Title: Macaca fascicularis Grancalcin (GCA) [A0A2K5X0M7]

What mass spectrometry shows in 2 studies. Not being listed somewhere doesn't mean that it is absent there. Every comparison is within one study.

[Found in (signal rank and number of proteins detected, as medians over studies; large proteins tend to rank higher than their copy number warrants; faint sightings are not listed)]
  spinal cord  rank 2600 of 5200 (1 study)
  cerebral cortex  rank 3000 of 5300 (1 study)

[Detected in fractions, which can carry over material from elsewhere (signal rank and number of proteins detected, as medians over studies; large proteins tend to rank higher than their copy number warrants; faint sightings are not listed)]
  cerebral cortex, synaptosomes  rank 1800 of 7900 (1 study)